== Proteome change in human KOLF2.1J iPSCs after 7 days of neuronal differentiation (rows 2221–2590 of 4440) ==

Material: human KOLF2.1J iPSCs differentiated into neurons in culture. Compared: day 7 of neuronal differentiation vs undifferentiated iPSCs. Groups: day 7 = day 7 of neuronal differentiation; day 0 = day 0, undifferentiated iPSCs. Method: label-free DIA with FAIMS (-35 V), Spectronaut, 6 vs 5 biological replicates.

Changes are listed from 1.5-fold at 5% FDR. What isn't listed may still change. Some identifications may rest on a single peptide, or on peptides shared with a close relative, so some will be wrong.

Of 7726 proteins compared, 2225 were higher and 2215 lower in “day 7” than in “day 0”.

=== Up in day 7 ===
- SLC25A3, Solute carrier family 25 member 3 | 2.9x, 6/6 agree
- CHCHD6, MICOS complex subunit MIC25 | 2.9x, 6/6 agree
- SEC22B, Vesicle-trafficking protein SEC22b | 2.9x, 6/6 agree
- BCR, Breakpoint cluster region protein | 2.9x, 6/6 agree
- CYLD, Ubiquitin carboxyl-terminal hydrolase CYLD | 2.9x, 6/6 agree
- ST6GAL1, Beta-galactoside alpha-2,6-sialyltransferase 1 | 2.9x, 6/6 agree
- CEP170B, Centrosomal protein of 170 kDa protein B | 2.9x, 6/6 agree
- PCDHGA11/PCDHGA10, Protocadherin gamma-A11 | 2.9x, 6/6 agree
- PCIF1, mRNA (2'-O-methyladenosine-N(6)-)-methyltransferase | 2.9x, 6/6 agree
- INIP, SOSS complex subunit C | 2.8x, 3/3 agree
- NDUFS2, NADH dehydrogenase [ubiquinone] iron-sulfur protein 2, mitochondrial | 2.8x, 6/6 agree
- ARHGAP32, Rho GTPase-activating protein 32 | 2.8x, 6/6 agree
- KMT2C, Histone-lysine N-methyltransferase 2C | 2.8x, 5/5 agree
- ACVR1, Activin receptor type-1 | 2.8x, 6/6 agree
- POU3F1, POU domain, class 3, transcription factor 1 | 2.8x, 4/4 agree
- H6PD, GDH/6PGL endoplasmic bifunctional protein | 2.8x, 6/6 agree
- CHMP2B, Charged multivesicular body protein 2b | 2.8x, 2/2 agree
- DGAT1, Diacylglycerol O-acyltransferase 1 | 2.8x, 6/6 agree
- ARMCX3, Armadillo repeat-containing X-linked protein 3 | 2.8x, 6/6 agree
- VANGL2, Vang-like protein 2 | 2.8x, 6/6 agree
- MICAL3, [F-actin]-monooxygenase MICAL3 | 2.8x, 6/6 agree
- PPOX, Protoporphyrinogen oxidase | 2.8x, 6/6 agree
- RHOT1, Mitochondrial Rho GTPase 1 | 2.8x, 6/6 agree
- RBMX2, RNA-binding motif protein, X-linked 2 | 2.8x, 6/6 agree
- DLG4, Disks large homolog 4 | 2.8x, 6/6 agree
- GATB, Glutamyl-tRNA(Gln) amidotransferase subunit B, mitochondrial | 2.8x, 3/3 agree
- PYGB, Glycogen phosphorylase, brain form | 2.8x, 6/6 agree
- IGF1R, Insulin-like growth factor 1 receptor | 2.8x, 6/6 agree
- POGLUT2, Protein O-glucosyltransferase 2 | 2.8x, 6/6 agree
- MTCH2, Mitochondrial carrier homolog 2 | 2.8x, 6/6 agree
- AHDC1, Transcription factor Gibbin | 2.8x, 6/6 agree
- ABCB10, ATP-binding cassette sub-family B member 10, mitochondrial | 2.8x, 6/6 agree
- SDF2, Stromal cell-derived factor 2 | 2.8x, 6/6 agree
- DOLK, Dolichol kinase | 2.8x, 6/6 agree
- HYAL2, Hyaluronidase-2 | 2.8x, 3/3 agree
- UEVLD, Ubiquitin-conjugating enzyme E2 variant 3 | 2.8x, 5/6 agree
- CTDNEP1, CTD nuclear envelope phosphatase 1 | 2.8x, 6/6 agree
- SHD, SH2 domain-containing adapter protein D | 2.8x, 5/5 agree
- ZNF385A, Zinc finger protein 385A | 2.8x, 6/6 agree
- ELOVL4, Very long chain fatty acid elongase 4 | 2.8x, 5/5 agree
- TRAPPC9, Trafficking protein particle complex subunit 9 | 2.8x, 6/6 agree
- CYB561D2, Transmembrane reductase CYB561D2 | 2.8x, 6/6 agree
- RAB21, Ras-related protein Rab-21 | 2.8x, 6/6 agree
- GNA13, Guanine nucleotide-binding protein subunit alpha-13 | 2.8x, 6/6 agree
- TMEM126A, Transmembrane protein 126A | 2.8x, 6/6 agree
- MPRIP, Myosin phosphatase Rho-interacting protein | 2.8x, 6/6 agree
- ZSWIM6, Zinc finger SWIM domain-containing protein 6 | 2.8x, 6/6 agree
- NDUFB4, NADH dehydrogenase [ubiquinone] 1 beta subcomplex subunit 4 | 2.8x, 6/6 agree
- ATP2B3, Plasma membrane calcium-transporting ATPase 3 | 2.7x, 6/6 agree
- STXBP5, Syntaxin-binding protein 5 | 2.7x, 6/6 agree
- ZNF324, Zinc finger protein 324A | 2.7x, 6/6 agree
- DCTN2, Dynactin subunit 2 | 2.7x, 6/6 agree
- ADD1, Alpha-adducin | 2.7x, 6/6 agree
- GFOD2, Glucose-fructose oxidoreductase domain-containing protein 2 | 2.7x, 4/4 agree
- VPS11, Vacuolar protein sorting-associated protein 11 homolog | 2.7x, 6/6 agree
- NRM, Nurim | 2.7x, 6/6 agree
- AK3, GTP:AMP phosphotransferase AK3, mitochondrial | 2.7x, 6/6 agree
- RNASEL, 2-5A-dependent ribonuclease | 2.7x, 6/6 agree
- BPNT1, 3'(2'),5'-bisphosphate nucleotidase 1 | 2.7x, 6/6 agree
- INPP5K, Inositol polyphosphate 5-phosphatase K | 2.7x, 6/6 agree
- TMEM70, Transmembrane protein 70, mitochondrial | 2.7x, 6/6 agree
- FXR2, RNA-binding protein FXR2 | 2.7x, 6/6 agree
- PRDX5, Peroxiredoxin-5, mitochondrial | 2.7x, 6/6 agree
- ZNF672, Zinc finger protein 672 | 2.7x, 4/4 agree
- PTPN9, Tyrosine-protein phosphatase non-receptor type 9 | 2.7x, 6/6 agree
- SRGAP1, SLIT-ROBO Rho GTPase-activating protein 1 | 2.7x, 6/6 agree
- SESN2, Sestrin-2 | 2.7x, 6/6 agree
- HSPA13, Heat shock 70 kDa protein 13 | 2.7x, 6/6 agree
- KATNAL1, Katanin p60 ATPase-containing subunit A-like 1 | 2.7x, 6/6 agree
- OCRL, Inositol polyphosphate 5-phosphatase OCRL | 2.7x, 6/6 agree
- PDP1, [Pyruvate dehydrogenase [acetyl-transferring]]-phosphatase 1, mitochondrial | 2.7x, 6/6 agree
- PAFAH1B3, Platelet-activating factor acetylhydrolase IB subunit alpha1 | 2.7x, 6/6 agree
- RAB19, Ras-related protein Rab-19 | 2.7x, 6/6 agree
- ENTPD6, Ectonucleoside triphosphate diphosphohydrolase 6 | 2.7x, 6/6 agree
- MAP7D1, MAP7 domain-containing protein 1 | 2.7x, 6/6 agree
- RMND1, Required for meiotic nuclear division protein 1 homolog | 2.7x, 6/6 agree
- NDUFV1, NADH dehydrogenase [ubiquinone] flavoprotein 1, mitochondrial | 2.7x, 6/6 agree
- ZFYVE26, Zinc finger FYVE domain-containing protein 26 | 2.7x, 6/6 agree
- FSCN1, Fascin | 2.7x, 6/6 agree
- TRAPPC6B, Trafficking protein particle complex subunit 6B | 2.7x, 6/6 agree
- NDUFA12, NADH dehydrogenase [ubiquinone] 1 alpha subcomplex subunit 12 | 2.7x, 6/6 agree
- HIC2, Hypermethylated in cancer 2 protein | 2.7x, 6/6 agree
- TMEM104, Transmembrane protein 104 | 2.7x, 6/6 agree
- CFL1, Cofilin-1 | 2.7x, 6/6 agree
- SMARCA2, SWI/SNF-related matrix-associated actin-dependent regulator of chromatin subfamily A member 2 | 2.7x, 3/3 agree
- BEND5, BEN domain-containing protein 5 | 2.7x, 6/6 agree
- JAGN1, Protein jagunal homolog 1 | 2.7x, 6/6 agree
- ABCC11, ATP-binding cassette sub-family C member 11 | 2.7x, 6/6 agree
- BORCS6, BLOC-1-related complex subunit 6 | 2.7x, 6/6 agree
- NUDT3, Diphosphoinositol polyphosphate phosphohydrolase 1 | 2.7x, 6/6 agree
- THEM4, Acyl-coenzyme A thioesterase THEM4 | 2.7x, 6/6 agree
- DYNC1LI1, Cytoplasmic dynein 1 light intermediate chain 1 | 2.7x, 6/6 agree
- ABHD10, Palmitoyl-protein thioesterase ABHD10, mitochondrial | 2.7x, 6/6 agree
- FBXL4, F-box/LRR-repeat protein 4 | 2.7x, 4/4 agree
- TAOK3, Serine/threonine-protein kinase TAO3 | 2.7x, 6/6 agree
- SLC36A1, Proton-coupled amino acid transporter 1 | 2.7x, 6/6 agree
- ALK, ALK tyrosine kinase receptor | 2.7x, 6/6 agree
- MAPK8IP1, C-Jun-amino-terminal kinase-interacting protein 1 | 2.7x, 6/6 agree
- TRAF6, TNF receptor-associated factor 6 | 2.7x, 6/6 agree
- DTX3, Probable E3 ubiquitin-protein ligase DTX3 | 2.7x, 6/6 agree
- SLC25A40, Mitochondrial glutathione transporter SLC25A40 | 2.7x, 6/6 agree
- TSPAN3, Tetraspanin-3 | 2.7x, 6/6 agree
- ASAP2, Arf-GAP with SH3 domain, ANK repeat and PH domain-containing protein 2 | 2.7x, 6/6 agree
- NDUFA10, NADH dehydrogenase [ubiquinone] 1 alpha subcomplex subunit 10, mitochondrial | 2.6x, 6/6 agree
- DUSP19, Dual specificity protein phosphatase 19 | 2.6x, 6/6 agree
- APPL2, DCC-interacting protein 13-beta | 2.6x, 6/6 agree
- IAH1, Isoamyl acetate-hydrolyzing esterase 1 homolog | 2.6x, 6/6 agree
- TMEM245, Transmembrane protein 245 | 2.6x, 6/6 agree
- RAB35, Ras-related protein Rab-35 | 2.6x, 6/6 agree
- SKA3, Spindle and kinetochore-associated protein 3 | 2.6x, 6/6 agree
- RABGAP1, Rab GTPase-activating protein 1 | 2.6x, 6/6 agree
- CLSTN3, Calsyntenin-3 | 2.6x, 6/6 agree
- SLC25A13, Electrogenic aspartate/glutamate antiporter SLC25A13, mitochondrial | 2.6x, 6/6 agree
- DYNC1LI2, Cytoplasmic dynein 1 light intermediate chain 2 | 2.6x, 6/6 agree
- H4C1, Histone H4 | 2.6x, 6/6 agree
- LPGAT1, Acyl-CoA:lysophosphatidylglycerol acyltransferase 1 | 2.6x, 6/6 agree
- SERPINB9, Serpin B9 | 2.6x, 6/6 agree
- ADCY6, Adenylate cyclase type 6 | 2.6x, 6/6 agree
- DCTN6, Dynactin subunit 6 | 2.6x, 6/6 agree
- HRAS, GTPase HRas | 2.6x, 6/6 agree
- PGBD1, PiggyBac transposable element-derived protein 1 | 2.6x, 5/5 agree
- DOCK7, Dedicator of cytokinesis protein 7 | 2.6x, 6/6 agree
- TEX2, Testis-expressed protein 2 | 2.6x, 6/6 agree
- ETFDH, Electron transfer flavoprotein-ubiquinone oxidoreductase, mitochondrial | 2.6x, 6/6 agree
- PPTC7, Protein phosphatase PTC7 homolog | 2.6x, 6/6 agree
- DHRS7, Dehydrogenase/reductase SDR family member 7 | 2.6x, 6/6 agree
- RAB4A, Ras-related protein Rab-4A | 2.6x, 6/6 agree
- MTCL2, Microtubule cross-linking factor 2 | 2.6x, 6/6 agree
- RAB6A, Ras-related protein Rab-6A | 2.6x, 6/6 agree
- NPM1, Nucleophosmin | 2.6x, 6/6 agree
- SLC44A2, Choline transporter-like protein 2 | 2.6x, 6/6 agree
- MANEAL, Glycoprotein endo-alpha-1,2-mannosidase-like protein | 2.6x, 6/6 agree
- PFKM, ATP-dependent 6-phosphofructokinase, muscle type | 2.6x, 6/6 agree
- ATP5MK, ATP synthase F(0) complex subunit k, mitochondrial | 2.6x, 6/6 agree
- SEMA4C, Semaphorin-4C | 2.6x, 6/6 agree
- CUL5, Cullin-5 | 2.6x, 6/6 agree
- IMPA1, Inositol monophosphatase 1 | 2.6x, 6/6 agree
- ATP5F1A, ATP synthase F(1) complex subunit alpha, mitochondrial | 2.6x, 6/6 agree
- CAPZA2, F-actin-capping protein subunit alpha-2 | 2.6x, 6/6 agree
- SLITRK5, SLIT and NTRK-like protein 5 | 2.6x, 6/6 agree
- GPSM1, G-protein-signaling modulator 1 | 2.6x, 6/6 agree
- TTC9B, Tetratricopeptide repeat protein 9B | 2.6x, 6/6 agree
- FBXO45, F-box/SPRY domain-containing protein 1 | 2.6x, 5/5 agree
- NEGR1, Neuronal growth regulator 1 | 2.6x, 6/6 agree
- CLASP2, Cytoplasmic linker associated protein 2 | 2.6x, 6/6 agree
- FDXR, NADPH:adrenodoxin oxidoreductase, mitochondrial | 2.6x, 6/6 agree
- SMYD2, N-lysine methyltransferase SMYD2 | 2.6x, 6/6 agree
- PIK3C2B, Phosphatidylinositol 4-phosphate 3-kinase C2 domain-containing subunit beta | 2.6x, 6/6 agree
- DOLPP1, Dolichyldiphosphatase 1 | 2.6x, 6/6 agree
- MT-CO1, Cytochrome c oxidase subunit 1 | 2.5x, 5/6 agree
- SRSF8, Serine/arginine-rich splicing factor 8 | 2.5x, 6/6 agree
- RABL2B, Rab-like protein 2B | 2.5x, 6/6 agree
- DYNLT1, Dynein light chain Tctex-type 1 | 2.5x, 6/6 agree
- MARCKS, Myristoylated alanine-rich C-kinase substrate | 2.5x, 6/6 agree
- MORC4, MORC family CW-type zinc finger protein 4 | 2.5x, 4/5 agree
- ARHGEF12, Rho guanine nucleotide exchange factor 12 | 2.5x, 6/6 agree
- RRAGA, Ras-related GTP-binding protein A | 2.5x, 6/6 agree
- TPRG1L, Tumor protein p63-regulated gene 1-like protein | 2.5x, 6/6 agree
- PRKRA, Interferon-inducible double-stranded RNA-dependent protein kinase activator A | 2.5x, 6/6 agree
- SCG2, Secretogranin-2 | 2.5x, 6/6 agree
- TCP11L1, T-complex protein 11-like protein 1 | 2.5x, 6/6 agree
- GLT8D1, Glycosyltransferase 8 domain-containing protein 1 | 2.5x, 6/6 agree
- CLASP1, CLIP-associating protein 1 | 2.5x, 6/6 agree
- ACYP1, Acylphosphatase-1 | 2.5x, 6/6 agree
- EPB41L5, Band 4.1-like protein 5 | 2.5x, 6/6 agree
- KLHL20, Kelch-like protein 20 | 2.5x, 5/5 agree
- AK1, Adenylate kinase isoenzyme 1 | 2.5x, 6/6 agree
- IDH3G, Isocitrate dehydrogenase [NAD] subunit gamma, mitochondrial | 2.5x, 6/6 agree
- USP31, Ubiquitin carboxyl-terminal hydrolase 31 | 2.5x, 4/4 agree
- YIPF5, Protein YIPF5 | 2.5x, 6/6 agree
- CBFB, Core-binding factor subunit beta | 2.5x, 6/6 agree
- FAM13A, Protein FAM13A | 2.5x, 5/5 agree
- KAT5, Histone acetyltransferase KAT5 | 2.5x, 6/6 agree
- AKR1B1, Aldo-keto reductase family 1 member B1 | 2.5x, 6/6 agree
- NDUFV2, NADH dehydrogenase [ubiquinone] flavoprotein 2, mitochondrial | 2.5x, 6/6 agree
- H2AC4/H2AC11/H2AC7/…, Histone H2A type 1-B/E | 2.5x, 6/6 agree
- AMPH, Amphiphysin | 2.5x, 6/6 agree
- NRAS, GTPase NRas | 2.5x, 6/6 agree
- ASPHD2, Aspartate beta-hydroxylase domain-containing protein 2 | 2.5x, 5/6 agree
- CRABP1, Cellular retinoic acid-binding protein 1 | 2.5x, 6/6 agree
- HNRNPUL2, Heterogeneous nuclear ribonucleoprotein U-like protein 2 | 2.5x, 6/6 agree
- ERCC4, DNA repair endonuclease XPF | 2.5x, 6/6 agree
- PYROXD1, Pyridine nucleotide-disulfide oxidoreductase domain-containing protein 1 | 2.5x, 6/6 agree
- PIGA, Phosphatidylinositol N-acetylglucosaminyltransferase subunit A | 2.5x, 6/6 agree
- RABIF, Guanine nucleotide exchange factor MSS4 | 2.5x, 4/4 agree

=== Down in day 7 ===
- NHP2, H/ACA ribonucleoprotein complex subunit 2 | 2.5x, 6/6 agree
- TMEM165, Putative divalent cation/proton antiporter TMEM165 | 2.5x, 5/5 agree
- GTSE1, G2 and S phase-expressed protein 1 | 2.5x, 2/2 agree
- RPF2, Ribosome production factor 2 homolog | 2.5x, 5/6 agree
- UBR7, Putative E3 ubiquitin-protein ligase UBR7 | 2.5x, 6/6 agree
- CCDC137, Coiled-coil domain-containing protein 137 | 2.5x, 6/6 agree
- ASB6, Ankyrin repeat and SOCS box protein 6 | 2.5x, 3/3 agree
- ABCF2, ATP-binding cassette sub-family F member 2 | 2.5x, 6/6 agree
- ZNF507, Zinc finger protein 507 | 2.5x, 4/4 agree
- PATL1, Protein PAT1 homolog 1 | 2.5x, 6/6 agree
- BIVM-ERCC5, DNA excision repair protein ERCC-5 | 2.5x, 6/6 agree
- PLOD3, Multifunctional procollagen lysine hydroxylase and glycosyltransferase LH3 | 2.5x, 6/6 agree
- RPL31, Large ribosomal subunit protein eL31 | 2.5x, 6/6 agree
- XPO4, Exportin-4 | 2.5x, 6/6 agree
- YBX1, Y-box-binding protein 1 | 2.5x, 6/6 agree
- GOLPH3, Golgi phosphoprotein 3 | 2.5x, 6/6 agree
- TCF7L2, Transcription factor 7-like 2 | 2.5x, 3/3 agree
- LYST, Lysosomal-trafficking regulator | 2.5x, 5/5 agree
- NCOR2, Nuclear receptor corepressor 2 | 2.5x, 5/6 agree
- HSPBAP1, HSPB1-associated protein 1 | 2.5x, 2/2 agree
- CDK5RAP1, Mitochondrial tRNA methylthiotransferase CDK5RAP1 | 2.5x, 6/6 agree
- QRICH1, Transcriptional regulator QRICH1 | 2.5x, 6/6 agree
- KLHL3, Kelch-like protein 3 | 2.5x, 2/2 agree
- POP7, Ribonuclease P protein subunit p20 | 2.5x, 6/6 agree
- NCAPH2, Condensin-2 complex subunit H2 | 2.5x, 3/3 agree
- KRI1, Protein KRI1 homolog | 2.5x, 6/6 agree
- NAT2, Arylamine N-acetyltransferase 2 | 2.5x, 6/6 agree
- PFAS, Phosphoribosylformylglycinamidine synthase | 2.5x, 6/6 agree
- RCOR1, REST corepressor 1 | 2.5x, 6/6 agree
- SNUPN, Snurportin-1 | 2.5x, 4/4 agree
- PJA1, E3 ubiquitin-protein ligase Praja-1 | 2.5x, 6/6 agree
- BTBD2, BTB/POZ domain-containing protein 2 | 2.5x, 6/6 agree
- CTU1, Cytoplasmic tRNA 2-thiolation protein 1 | 2.5x, 6/6 agree
- SYT2, Synaptotagmin-2 | 2.5x, 6/6 agree
- LRRC42, Leucine-rich repeat-containing protein 42 | 2.5x, 5/6 agree
- CDH3, Cadherin-3 | 2.5x, 5/5 agree
- RABEPK, Rab9 effector protein with kelch motifs | 2.5x, 6/6 agree
- TMCO6, Transmembrane and coiled-coil domain-containing protein 6 | 2.5x, 4/4 agree
- MPHOSPH10, U3 small nucleolar ribonucleoprotein protein MPP10 | 2.5x, 6/6 agree
- LRRN1, Leucine-rich repeat neuronal protein 1 | 2.5x, 6/6 agree
- LDLRAP1, Low density lipoprotein receptor adapter protein 1 | 2.5x, 3/3 agree
- C9orf78, Splicing factor C9orf78 | 2.5x, 6/6 agree
- EIF4B, Eukaryotic translation initiation factor 4B | 2.5x, 6/6 agree
- MRI1, Methylthioribose-1-phosphate isomerase | 2.5x, 6/6 agree
- ME1, NADP-dependent malic enzyme | 2.5x, 6/6 agree
- SCD, Stearoyl-CoA desaturase | 2.5x, 6/6 agree
- DDX54, ATP-dependent RNA helicase DDX54 | 2.5x, 6/6 agree
- SOCS2, Suppressor of cytokine signaling 2 | 2.4x, 6/6 agree
- CUEDC2, CUE domain-containing protein 2 | 2.4x, 6/6 agree
- EFHD2, EF-hand domain-containing protein D2 | 2.4x, 6/6 agree
- PCF11, Pre-mRNA cleavage complex 2 protein Pcf11 | 2.4x, 6/6 agree
- OTUD4, OTU domain-containing protein 4 | 2.4x, 6/6 agree
- RASA2, Ras GTPase-activating protein 2 | 2.4x, 5/5 agree
- CTDSP2, Carboxy-terminal domain RNA polymerase II polypeptide A small phosphatase 2 | 2.4x, 3/3 agree
- GPN1, GPN-loop GTPase 1 | 2.4x, 6/6 agree
- PTPN12, Tyrosine-protein phosphatase non-receptor type 12 | 2.4x, 6/6 agree
- TTI2, TELO2-interacting protein 2 | 2.4x, 6/6 agree
- WWC3, Protein WWC3 | 2.4x, 3/3 agree
- ETNK1, ethanolamine kinase | 2.4x, 6/6 agree
- ZIC2, Zinc finger protein ZIC 2 | 2.4x, 6/6 agree
- TXNDC5, Thioredoxin domain-containing protein 5 | 2.4x, 6/6 agree
- GPRC5B, G-protein coupled receptor family C group 5 member B | 2.4x, 4/4 agree
- DENND10P1/DENND10, Putative DENN domain-containing protein 10 B | 2.4x, 6/6 agree
- MVD, Diphosphomevalonate decarboxylase | 2.4x, 6/6 agree
- ISOC2, Isochorismatase domain-containing protein 2 | 2.4x, 6/6 agree
- UXT, Protein UXT | 2.4x, 6/6 agree
- TENT4B | 2.4x, 6/6 agree
- HDAC8, Histone deacetylase 8 | 2.4x, 5/5 agree
- PXN, Paxillin | 2.4x, 6/6 agree
- FSTL1, Follistatin-related protein 1 | 2.4x, 6/6 agree
- AGL, Glycogen debranching enzyme | 2.4x, 6/6 agree
- TCF3 | 2.4x, 6/6 agree
- UTP4, U3 small nucleolar RNA-associated protein 4 homolog | 2.4x, 6/6 agree
- PKP4, Plakophilin-4 | 2.4x, 6/6 agree
- AAAS, Aladin | 2.4x, 6/6 agree
- TELO2, Telomere length regulation protein TEL2 homolog | 2.4x, 6/6 agree
- SLC6A8, Sodium- and chloride-dependent creatine transporter 1 | 2.4x, 6/6 agree
- TMEM9, Proton-transporting V-type ATPase complex assembly regulator TMEM9 | 2.4x, 3/3 agree
- IVNS1ABP, Influenza virus NS1A-binding protein | 2.4x, 6/6 agree
- CEP78, Centrosomal protein of 78 kDa | 2.4x, 6/6 agree
- RPS7, Small ribosomal subunit protein eS7 | 2.4x, 6/6 agree
- RBM27, RNA-binding protein 27 | 2.4x, 6/6 agree
- GPC3, Glypican-3 | 2.4x, 6/6 agree
- PRRC2C, Proline rich coiled-coil 2C | 2.4x, 6/6 agree
- MRPS34, Small ribosomal subunit protein mS34 | 2.4x, 6/6 agree
- PRUNE2, Protein prune homolog 2 | 2.4x, 2/2 agree
- TTF2, Transcription termination factor 2 | 2.4x, 6/6 agree
- ADNP2, Activity-dependent neuroprotector homeobox protein 2 | 2.4x, 6/6 agree
- SNX27, Sorting nexin-27 | 2.4x, 6/6 agree
- PITHD1, PITH domain-containing protein 1 | 2.4x, 6/6 agree
- MIX23, Protein MIX23 | 2.4x, 6/6 agree
- IMP3, U3 small nucleolar ribonucleoprotein protein IMP3 | 2.4x, 6/6 agree
- GSPT2, Eukaryotic peptide chain release factor GTP-binding subunit ERF3B | 2.4x, 6/6 agree
- PARG, Poly(ADP-ribose) glycohydrolase | 2.4x, 6/6 agree
- DNAJC2, DnaJ homolog subfamily C member 2 | 2.4x, 6/6 agree
- CNOT3, CCR4-NOT transcription complex subunit 3 | 2.4x, 6/6 agree
- CNOT4, CCR4-NOT transcription complex subunit 4 | 2.4x, 6/6 agree
- PKD2, Polycystin-2 | 2.4x, 5/5 agree
- UGDH, UDP-glucose 6-dehydrogenase | 2.4x, 6/6 agree
- SPATS2L, SPATS2-like protein | 2.4x, 6/6 agree
- KLHL7, Kelch-like protein 7 | 2.4x, 6/6 agree
- HMBS, Porphobilinogen deaminase | 2.4x, 6/6 agree
- AASS, Alpha-aminoadipic semialdehyde synthase, mitochondrial | 2.4x, 6/6 agree
- PGAP2, Acyltransferase PGAP2 | 2.4x, 4/4 agree
- NPM3, Nucleoplasmin-3 | 2.4x, 6/6 agree
- ZFC3H1, Zinc finger C3H1 domain-containing protein | 2.4x, 6/6 agree
- SPATA33, Spermatogenesis-associated protein 33 | 2.4x, 6/6 agree
- GTF2E1, General transcription factor IIE subunit 1 | 2.4x, 6/6 agree
- RIN1, Ras and Rab interactor 1 | 2.3x, 6/6 agree
- POLRMT, DNA-directed RNA polymerase, mitochondrial | 2.3x, 6/6 agree
- EIF3M, Eukaryotic translation initiation factor 3 subunit M | 2.3x, 6/6 agree
- PPM1H, Protein phosphatase 1H | 2.3x, 5/5 agree
- C2orf49, Ashwin | 2.3x, 2/2 agree
- LEMD3, Inner nuclear membrane protein Man1 | 2.3x, 6/6 agree
- PIAS3, E3 SUMO-protein ligase PIAS3 | 2.3x, 6/6 agree
- DFFA, DNA fragmentation factor subunit alpha | 2.3x, 6/6 agree
- PIK3C2A, Phosphatidylinositol 4-phosphate 3-kinase C2 domain-containing subunit alpha | 2.3x, 6/6 agree
- SF3B5, Splicing factor 3B subunit 5 | 2.3x, 6/6 agree
- MAP3K7, Mitogen-activated protein kinase kinase kinase 7 | 2.3x, 6/6 agree
- NUCKS1, Nuclear ubiquitous casein and cyclin-dependent kinase substrate 1 | 2.3x, 5/5 agree
- GEMIN4, Gem-associated protein 4 | 2.3x, 6/6 agree
- PKN2, Serine/threonine-protein kinase N2 | 2.3x, 6/6 agree
- FABP5, Fatty acid-binding protein 5 | 2.3x, 6/6 agree
- NOP2, 28S rRNA (cytosine(4447)-C(5))-methyltransferase | 2.3x, 6/6 agree
- TBRG4, FAST kinase domain-containing protein 4 | 2.3x, 6/6 agree
- PIH1D1, PIH1 domain-containing protein 1 | 2.3x, 6/6 agree
- LIN9, Protein lin-9 homolog | 2.3x, 6/6 agree
- FLT1, Vascular endothelial growth factor receptor 1 | 2.3x, 6/6 agree
- TARS1, Threonine--tRNA ligase 1, cytoplasmic | 2.3x, 6/6 agree
- TRERF1, Transcriptional-regulating factor 1 | 2.3x, 2/2 agree
- CCDC25, Coiled-coil domain-containing protein 25 | 2.3x, 6/6 agree
- TYW1B/TYW1, S-adenosyl-L-methionine-dependent tRNA 4-demethylwyosine synthase TYW1B | 2.3x, 6/6 agree
- NOL7, U3 small nucleolar RNA-associated protein NOL7 | 2.3x, 6/6 agree
- MMP2, 72 kDa type IV collagenase | 2.3x, 4/4 agree
- SALL1, Sal-like protein 1 | 2.3x, 6/6 agree
- KDM2A, Lysine-specific demethylase 2A | 2.3x, 5/6 agree
- FMNL3, Formin-like protein 3 | 2.3x, 4/4 agree
- VRK2, Serine/threonine-protein kinase VRK2 | 2.3x, 4/5 agree
- ATF7IP, Activating transcription factor 7-interacting protein 1 | 2.3x, 6/6 agree
- NOL10, Nucleolar protein 10 | 2.3x, 6/6 agree
- PRMT3, Protein arginine N-methyltransferase 3 | 2.3x, 6/6 agree
- LRPAP1, Alpha-2-macroglobulin receptor-associated protein | 2.3x, 6/6 agree
- UTP15, U3 small nucleolar RNA-associated protein 15 homolog | 2.3x, 6/6 agree
- PRMT5, Protein arginine N-methyltransferase 5 | 2.3x, 6/6 agree
- RBM23, Probable RNA-binding protein 23 | 2.3x, 6/6 agree
- SLC46A1, Proton-coupled folate transporter | 2.3x, 4/4 agree
- COP1, E3 ubiquitin-protein ligase COP1 | 2.3x, 5/5 agree
- METTL13, eEF1A lysine and N-terminal methyltransferase | 2.3x, 6/6 agree
- GPI, Glucose-6-phosphate isomerase | 2.3x, 6/6 agree
- PHLDB1, Pleckstrin homology-like domain family B member 1 | 2.3x, 6/6 agree
- DTX2, Probable E3 ubiquitin-protein ligase DTX2 | 2.3x, 6/6 agree
- DHRSX, Polyprenol dehydrogenase | 2.3x, 5/5 agree
- AAR2, Protein AAR2 homolog | 2.3x, 6/6 agree
- CERT1, Ceramide transfer protein | 2.3x, 6/6 agree
- STAT2, Signal transducer and activator of transcription 2 | 2.3x, 6/6 agree
- LSM14B, Protein LSM14 homolog B | 2.3x, 6/6 agree
- MRM1, rRNA methyltransferase 1, mitochondrial | 2.3x, 6/6 agree
- RAB3B, Ras-related protein Rab-3B | 2.3x, 6/6 agree
- OGA, Protein O-GlcNAcase | 2.3x, 6/6 agree
- DCUN1D5, DCN1-like protein 5 | 2.3x, 6/6 agree
- MAZ, Myc-associated zinc finger protein | 2.3x, 4/4 agree
- SPARC, SPARC | 2.3x, 5/5 agree
- CHKA, Choline kinase alpha | 2.3x, 6/6 agree
- NADK, NAD kinase | 2.3x, 2/2 agree
- ATXN2L, Ataxin-2-like protein | 2.3x, 6/6 agree
- FBXL6, F-box/LRR-repeat protein 6 | 2.3x, 5/5 agree
- GNL3, Guanine nucleotide-binding protein-like 3 | 2.3x, 6/6 agree
- LAPTM4A, Lysosomal-associated transmembrane protein 4A | 2.3x, 5/5 agree
- XRN2, 5'-3' exoribonuclease 2 | 2.3x, 6/6 agree
- CHMP4A, Charged multivesicular body protein 4a | 2.3x, 4/4 agree
- MTG2, Mitochondrial ribosome-associated GTPase 2 | 2.3x, 6/6 agree
- C2CD3, C2 domain-containing protein 3 | 2.3x, 2/2 agree
- MAN2A1, Alpha-mannosidase 2 | 2.3x, 6/6 agree
- MME, Neprilysin | 2.3x, 3/3 agree
- PRRC1, Protein PRRC1 | 2.3x, 6/6 agree
- RRP12, RRP12-like protein | 2.3x, 6/6 agree
- HOOK2, Protein Hook homolog 2 | 2.3x, 6/6 agree
- HIKESHI, Protein Hikeshi | 2.3x, 6/6 agree
- UROD, Uroporphyrinogen decarboxylase | 2.3x, 6/6 agree
- CDK5RAP2, CDK5 regulatory subunit-associated protein 2 | 2.3x, 6/6 agree
- RPL6, Large ribosomal subunit protein eL6 | 2.3x, 6/6 agree
- RPL23A, Large ribosomal subunit protein uL23 | 2.3x, 6/6 agree
- INO80D, INO80 complex subunit D | 2.3x, 6/6 agree
- KCTD9, BTB/POZ domain-containing protein KCTD9 | 2.3x, 5/5 agree
- CLK2, Dual specificity protein kinase CLK2 | 2.3x, 6/6 agree